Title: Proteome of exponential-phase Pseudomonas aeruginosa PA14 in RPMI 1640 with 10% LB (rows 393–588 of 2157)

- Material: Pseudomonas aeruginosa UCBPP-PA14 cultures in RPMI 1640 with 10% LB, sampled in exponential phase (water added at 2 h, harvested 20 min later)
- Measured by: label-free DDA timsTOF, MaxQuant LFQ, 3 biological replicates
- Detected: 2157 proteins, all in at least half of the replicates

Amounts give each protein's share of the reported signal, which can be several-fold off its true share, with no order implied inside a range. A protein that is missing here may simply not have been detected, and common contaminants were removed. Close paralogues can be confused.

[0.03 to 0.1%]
aceF (Acetyltransferase component of pyruvate dehydrogenase complex); acsA (Acetyl-coenzyme A synthetase); alr (Alanine racemase); amiC (Aliphatic amidase expression-regulating protein); aptA (Beta-alanine--pyruvate transaminase); bamB (Outer membrane protein assembly factor BamB); bfrA (Bacterioferritin); cheZ (Protein phosphatase CheZ); clpA (Putative ClpA/B protease ATP binding subunit); clpX (ATP-dependent Clp protease ATP-binding subunit ClpX); cmk (Cytidylate kinase); coaD (Phosphopantetheine adenylyltransferase); codA (Cytosine deaminase); cpbD (Chitin-binding protein CbpD); crc (Exodeoxyribonuclease III); ctpA (Putative carboxyl-terminal protease).
cysB (Transcriptional regulator CysB); cysI (Sulfite reductase); dadX (Alanine racemase); ddlA (D-alanine--D-alanine ligase); dppA5 (Probable di/tripeptide-binding protein 5); epd (D-erythrose 4-phosphate dehydrogenase); fabV (Enoyl-[acyl-carrier-protein] reductase [NADH]); fda (Fructose-1,6-bisphosphate aldolase); fliD (Flagellar hook-associated protein 2); fmt (Methionyl-tRNA formyltransferase); fnr-2 (Ferredoxin--NADP reductase); ftsZ (Cell division protein FtsZ); galU (UTP--glucose-1-phosphate uridylyltransferase); gatA (Glutamyl-tRNA(Gln) amidotransferase subunit A); gatB (Aspartyl/glutamyl-tRNA(Asn/Gln) amidotransferase subunit B); gbuA (Guanidinobutyrase).
gcdH (Glutaryl-CoA dehydrogenase); gcvH2 (Glycine cleavage system H protein); gcvT1 (Aminomethyltransferase); gda1 (Guanine deaminase); glyS (Glycine--tRNA ligase beta subunit); hisD (Histidinol dehydrogenase); hisF (Imidazole glycerol phosphate synthase subunit HisF); hisG (ATP phosphoribosyltransferase); hisH1 (Imidazole glycerol phosphate synthase subunit HisH); hom (Homoserine dehydrogenase); hslU (ATP-dependent protease ATPase subunit HslU); ilvA1 (L-threonine dehydratase); ilvH (Acetolactate synthase); iscS (Cysteine desulfurase IscS); leuA (2-isopropylmalate synthase); lysA (Diaminopimelate decarboxylase).
lysC (Aspartokinase); maeA (NAD-dependent malic enzyme); mioC (Putative flavodoxin); mmsA (Methylmalonate-semialdehyde dehydrogenase); msrA (Peptide methionine sulfoxide reductase MsrA); mucB (Negative regulator for alginate biosynthesis MucB); nemO (Heme oxygenase); nirS (Nitrite reductase); nuoF (NADH-quinone oxidoreductase subunit F); oadA (Putative transcarboxylase subunit); ompH (Putative outer membrane efflux protein); ompR (Two-component response regulator OmpR); oprG (Outer membrane protein OprG); oprQ (Putative outer membrane porin, OprD family); osmC (Osmotically inducible protein OsmC); PA14_00470 (Dodecin flavoprotein).
PA14_00800 (Putative nucleic-acid-binding protein); PA14_01030 (Type VI secretion system tube protein Hcp); PA14_02050 (Putative gamma-glutamyltranspeptidase); PA14_04890 (Putative zinc protease); PA14_05050 (dITP/XTP pyrophosphatase); PA14_05060 (DUF4426 domain-containing protein); PA14_05160 (Pyridoxal phosphate homeostasis protein); PA14_05820 (Putative acyl-CoA transferase); PA14_06010 (DUF2780 domain-containing protein); PA14_07780 (Putative phosphotransferase); PA14_08380 (Putative redox protein); PA14_09580 (Nitronate monooxygenase); PA14_10040 (Amidase family protein); PA14_12570 (Probable AsnC-family transcriptional regulator); PA14_13010 (Methionine ABC transporter substrate-binding protein); PA14_13140 (DUF1329 domain-containing protein).
PA14_16150 (Putative phage shock protein); PA14_16360 (Putative oxidase); PA14_16370 (Putative membrane protein); PA14_16830 (DUF4197 domain-containing protein); PA14_18160 (Zinc-type alcohol dehydrogenase-like protein); PA14_18180 (Putative Antibiotic biosynthesis monooxygenase); PA14_22550 (HTH-type transcriptional repressor PA14_22550); PA14_23240 (Putative hydrolase); PA14_24300 (DUF1329 domain-containing protein); PA14_25220 (Peptidoglycan-binding protein CsiV); PA14_25620 (23S rRNA accumulation protein YceD); PA14_26350 (Putative metallo-beta-lactamase family protein); PA14_29800 (Putative chemotaxis transducer); PA14_30360 (Putative anthranilate phosphoribosyltransferase); PA14_30710 (Putative activator of osmoprotectant transporter); PA14_30980 (Secreted protein).
PA14_31510 (Putative short-chain dehydrogenase); PA14_33900 (Putative aldehyde dehydrogenase); PA14_34250 (Putative glycerophosphoryl diester phosphodiesterase); PA14_38080 (Putative cysteine proteases); PA14_40780 (DUF934 domain-containing protein); PA14_40860 (Putative sterol carrier protein); PA14_40980 (Putative Enoyl-CoA hydratase); PA14_41130 (Putative binding protein component of ABC transporter); PA14_41640 (Putative 4-hydroxy-4-methyl-2-oxoglutarate aldolase); PA14_41930 (Putative acetyltransferase); PA14_48400 (Uncharacterized protein); PA14_50660 (Putative cysteine synthase); PA14_51570 (Uncharacterized protein); PA14_51810 (Probable transcriptional regulatory protein PA14_51810); PA14_52060 (Dehydrogenase); PA14_53820 (N-acetylmuramoyl-L-alanine amidase).
PA14_53970 (Aconitate hydratase); PA14_53980 (2-methylaconitate cis-trans isomerase PrpF); PA14_54660 (Probable enoyl-CoA hydratase/isomerase); PA14_56370 (Putative amidase/protease); PA14_57050 (Putative short chain dehydrogenase); PA14_57570 (Ubiquinol-cytochrome c reductase iron-sulfur subunit); PA14_57600 (Putative oxidoreductase, aldo/keto reductase famil); PA14_57740 (GTP cyclohydrolase 1 type 2 homolog); PA14_57820 (BolA family transcriptional regulator); PA14_57900 (3-deoxy-D-manno-octulosonate 8-phosphate phosphatase KdsC); PA14_57950 (Putative ribosomal subunit interface protein); PA14_58060 (UPF0307 protein PA14_58060); PA14_58070 (Putative tldD protein); PA14_58375 (Probable metallopeptidase); PA14_58580 (PKHD-type hydroxylase PA14_58580); PA14_60410 (CreA protein).
PA14_61290 (Putative lipoprotein); PA14_61360 (Putative acetyltransferase); PA14_62680 (CsbD-like domain-containing protein); PA14_62690 (Osmotically-inducible protein Y); PA14_64000 (Putative translation initiation factor SUI1); PA14_64520 (Putative bacterioferritin); PA14_66690 (Putative protease); PA14_67860 (Putative ABC-type amino acid transporter); pap (Proline iminopeptidase); pdxH (Pyridoxine/pyridoxamine 5'-phosphate oxidase); pgi (Glucose-6-phosphate isomerase); phaF (Polyhydroxyalkanoate synthesis protein PhaF); phaJ1 ((R)-specific enoyl-CoA hydratase); pheA (Bifunctional chorismate mutase/prephenate dehydratase); pheT (Phenylalanine--tRNA ligase beta subunit); phnA (Anthranilate synthase component 1).
phzB1 (Probable phenazine biosynthesis protein); phzB2 (Phenazine biosynthesis protein PhzB 2); pqsA (Probable coenzyme A ligase); prlC (Oligopeptidase A); proA (Gamma-glutamyl phosphate reductase); ptsN (Nitrogen regulatory IIA protein); pyrF (Orotidine 5'-phosphate decarboxylase); pyrH (Uridylate kinase); rbfA (Ribosome-binding factor A); rhdA (Thiosulfate sulfurtransferase); ribC (Riboflavin synthase alpha chain); rlmH (Ribosomal RNA large subunit methyltransferase H); rne (Ribonuclease E); rph (Ribonuclease PH); rplT (Large ribosomal subunit protein bL20); rpmC (Large ribosomal subunit protein uL29).
rpsC (Small ribosomal subunit protein uS3); rpsI (Small ribosomal subunit protein uS9); rpsU (Small ribosomal subunit protein bS21); ruvA (Holliday junction branch migration complex subunit RuvA); sbcC (Putative exonuclease); sdhA (Succinate dehydrogenase flavoprotein subunit); sixA (Putative phosphohistidine phosphatase SixA); soj (Chromosome partitioning protein); speA (Biosynthetic arginine decarboxylase); speC (Putative ornithine decarboxylase); thiD (Phosphomethylpyrimidine kinase); thiG (Thiazole synthase); topA (DNA topoisomerase 1); trmA (tRNA/tmRNA (uracil-C(5))-methyltransferase); trpA (Tryptophan synthase alpha chain); trpD (Anthranilate phosphoribosyltransferase).
trx-1 (Putative thioredoxin); upp (Uracil phosphoribosyltransferase); waaF (Heptosyltransferase II); waaG (Lipopolysaccharide core biosynthesis protein WaaG); yaiL (Uncharacterized protein); ybdL (Putative aminotransferase); ycaC (Putative hydrolase); ycgM (Putative fumarylacetoacetate hydrolase family protein); yqjC (Putative exported protein).

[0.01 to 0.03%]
argF (Ornithine carbamoyltransferase); bolA (Morphogene protein BolA); hisA (1-(5-phosphoribosyl)-5-[(5-phosphoribosylamino)methylideneamino] imidazole-4-carboxamide isomerase); ilvG (Putative decarboxylase); PA14_11140 (Putative nonribosomal peptide synthetase); PA14_11650 (FecR protein domain-containing protein); PA14_28280 (Putative phenazine biosynthesis protein, PhzF family); PA14_41950 (Putative enoyl-CoA hydratase/isomerase); PA14_64440 (Oxaloacetate decarboxylase); trpS (Tryptophan--tRNA ligase); yafV (Putative amidohydrolase).